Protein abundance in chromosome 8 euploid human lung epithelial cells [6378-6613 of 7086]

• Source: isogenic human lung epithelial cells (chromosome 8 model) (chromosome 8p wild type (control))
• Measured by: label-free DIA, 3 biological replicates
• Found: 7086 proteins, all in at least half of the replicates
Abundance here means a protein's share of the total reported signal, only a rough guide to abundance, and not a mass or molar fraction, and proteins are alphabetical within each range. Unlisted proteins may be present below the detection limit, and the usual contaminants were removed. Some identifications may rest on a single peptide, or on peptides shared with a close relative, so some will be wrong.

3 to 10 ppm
• ABCD1 [P33897]
• ACP6 [Q9NPH0]
• AFG1L [Q8WV93]
• AKT3 [Q9Y243]
• ALS2 [Q96Q42]
• AMIGO2 [Q86SJ2]
• AMOTL2 [Q9Y2J4]
• ANAPC15 [P60006]
• AP3M2 [P53677]
• AP5Z1 [O43299]
• APPL2 [Q8NEU8]
• ARHGAP23 [Q9P227]
• ARL14EP [Q8N8R7]
• ARL15 [Q9NXU5]
• ARSB [P15848]
• ATG4A [Q8WYN0]
• ATP11A [P98196]
• ATP11C [Q8NB49]
• B3GNT2 [Q9NY97]
• B4GALT4 [O60513]
• BEND3 [Q5T5X7]
• BLM [P54132]
• BLTP3B [A0JNW5]
• BRD9 [Q9H8M2]
• BRIP1 [Q9BX63]
• C3orf38 [Q5JPI3]
• CAMK1 [Q14012]
• CCDC186 [Q7Z3E2]
• CCND3 [P30281]
• CD68 [P34810]
• CDC25B [P30305]
• CDKN1A [P38936]
• CDR2L [Q86X02]
• CEP290 [O15078]
• CEP350 [Q5VT06]
• CHKB [Q9Y259]
• CIR1 [Q86X95]
• CLDN7 [O95471]
• CLK1 [P49759]
• CLK3 [P49761]
• CLMN [Q96JQ2]
• CMTR2 [Q8IYT2]
• COL6A2 [P12110]
• CSGALNACT2 [Q8N6G5]
• CYP2S1 [Q96SQ9]
• DCAF5 [Q96JK2]
• DCUN1D3 [Q8IWE4]
• DDX19B [Q9UMR2]
• DES [P17661]
• DHRS3 [O75911]
• DMXL1 [Q9Y485]
• DNAAF2 [Q9NVR5]
• DNAJC17 [Q9NVM6]
• DNAJC25 [Q9H1X3]
• DNMT3B/DNMT3A [Q9UBC3]
• DPP8 [Q6V1X1]
• DTX2 [Q86UW9]
• EMSY [Q7Z589]
• ENGASE [Q8NFI3]
• EPG5 [Q9HCE0]
• ETNK1 [Q9HBU6]
• EYA4 [O95677]
• FAM118B [Q9BPY3]
• FAM76A [Q8TAV0]
• FAM98C [Q17RN3]
• FBN1 [P35555]
• FBXO33 [Q7Z6M2]
• FBXO38 [Q6PIJ6]
• FER [P16591]
• FHIP1B [Q8N612]
• FHIP2B [Q86V87]
• FIG4 [Q92562]
• FOXJ3 [Q9UPW0]
• FYCO1 [Q9BQS8]
• GABARAP [O95166]
• GABPB1 [Q06547]
• GDE1 [Q9NZC3]
• GGACT [Q9BVM4]
• GLCE [O94923]
• GMEB1 [Q9Y692]
• GPAM [Q9HCL2]
• GRHL2 [Q6ISB3]
• GXYLT1 [Q4G148]
• HAUS3 [Q68CZ6]
• HEATR5A [Q86XA9]
• HERC2 [O95714]
• HSD17B11 [Q8NBQ5]
• HYAL2 [Q12891]
• HYI [Q5T013]
• ICAM1 [P05362]
• IFT46 [Q9NQC8]
• IFT56 [A0AVF1]
• IGSF3 [O75054]
• ILRUN [Q9H6K1]
• INIP [Q9NRY2]
• INO80B [Q9C086]
• INPP5A [Q14642]
• IRF7 [Q92985]
• ITFG1 [Q8TB96]
• ITFG2 [Q969R8]
• ITGA1 [P56199]
• ITM2C [Q9NQX7]
• JAK1 [P23458]
• JARID2 [Q92833]
• KATNA1 [O75449]
• KCNN4 [O15554]
• KCTD14 [Q9BQ13]
• KIAA1210 [Q9ULL0]
• KMT2D [O14686]
• KNL1 [Q8NG31]
• LARP6 [Q9BRS8]
• LCN2 [P80188]
• LIX1L [Q8IVB5]
• LLGL2 [Q6P1M3]
• LRP1 [Q07954]
• LSM14B [Q9BX40]
• MAD2L1BP [Q15013]
• MANBAL [Q9NQG1]
• MAPK7 [Q13164]
• MAPKAP1 [Q9BPZ7]
• MAPKAPK2 [P49137]
• MAPRE3 [Q9UPY8]
• MASTL [Q96GX5]
• MAZ [P56270]
• MBNL2 [Q5VZF2]
• MED11 [Q9P086]
• MFSD8 [Q8NHS3]
• MIB1 [Q86YT6]
• MIF4GD [A9UHW6]
• MRFAP1L2 [B2RBV5]
• MRM3 [Q9HC36]
• MROH6 [A6NGR9]
• MTHFR [P42898]
• MTIF3 [Q9H2K0]
• MYO10 [Q9HD67]
• NEFL [P07196]
• NEK4 [P51957]
• NMT2 [O60551]
• NSUN6 [Q8TEA1]
• NTHL1 [P78549]
• NUDT14 [O95848]
• NUS1 [Q96E22]
• ODF2 [Q5BJF6]
• OIP5 [O43482]
• OSBPL5 [Q9H0X9]
• PCTP [Q9UKL6]
• PDE5A [O76074]
• PDK3 [Q15120]
• PHC3 [Q8NDX5]
• PHF19 [Q5T6S3]
• PIGX [Q8TBF5]
• PKD2 [Q13563]
• PKIG [Q9Y2B9]
• PLD2 [O14939]
• PLEKHA4 [Q9H4M7]
• PLEKHJ1 [Q9NW61]
• PLEKHN1 [Q494U1]
• POGK [Q9P215]
• POLE2 [P56282]
• POT1 [Q9NUX5]
• PPP2R3A [Q06190]
• PRPF18 [Q99633]
• PUSL1 [Q8N0Z8]
• R3HCC1L [Q7Z5L2]
• RAB3C [Q96E17]
• RAD17 [O75943]
• RASA2 [Q15283]
• RASSF1 [Q9NS23]
• RIC1 [Q4ADV7]
• RIC8B [Q9NVN3]
• RNF13 [O43567]
• RNF138 [Q8WVD3]
• RNF7 [Q9UBF6]
• RPUSD4 [Q96CM3]
• SACS [Q9NZJ4]
• SDHAF4 [Q5VUM1]
• SERGEF [Q9UGK8]
• SGMS2 [Q8NHU3]
• SGPP1 [Q9BX95]
• SH3BP5L [Q7L8J4]
• SIK1 [P57059]
• SLC35A1 [P78382]
• SLC39A6 [Q13433]
• SLC39A8 [Q9C0K1]
• SLITRK6 [Q9H5Y7]
• SLMAP [Q14BN4]
• SMCR8 [Q8TEV9]
• SMURF2 [Q9HAU4]
• SNAPC4 [Q5SXM2]
• SOS1 [Q07889]
• SSBP3 [Q9BWW4]
• SSH2 [Q76I76]
• ST7 [Q9NRC1]
• STIM2 [Q9P246]
• STYX [Q8WUJ0]
• SULT1A3/SULT1A4 [P0DMM9]
• TAB3 [Q8N5C8]
• TAF1C [Q15572]
• TAF5L [O75529]
• TASOR [Q9UK61]
• TEP1 [Q99973]
• TFE3 [P19532]
• TGFBR1 [P36897]
• TGIF1/TGIF2 [Q15583]
• TIAM1 [Q13009]
• TMCO6 [Q96DC7]
• TMEM38B [Q9NVV0]
• TMOD2 [Q9NZR1]
• TMSB15A/TMSB15B [P0CG34]
• TRAF3IP2 [O43734]
• TRPM4 [Q8TD43]
• TSC1 [Q92574]
• TTC38 [Q5R3I4]
• TTC7A [Q9ULT0]
• TUT1 [Q9H6E5]
• UAP1L1 [Q3KQV9]
• UBXN2A [P68543]
• USF1 [P22415]
• USP18 [Q9UMW8]
• USP32 [Q8NFA0]
• UVRAG [Q9P2Y5]
• UXS1 [Q8NBZ7]
• WDR81 [Q562E7]
• WRAP73 [Q9P2S5]
• XPR1 [Q9UBH6]
• YPEL5 [P62699]
• ZCCHC3 [Q9NUD5]
• ZFAND3 [Q9H8U3]
• ZNF106 [Q9H2Y7]
• ZNF277 [Q9NRM2]
• ZNF460 [Q14592]
• ZNF511 [Q8NB15]
• ZNF574 [Q6ZN55]
• ZNF618 [Q5T7W0]
• ZNF800 [Q2TB10]
• ZSWIM8 [A7E2V4]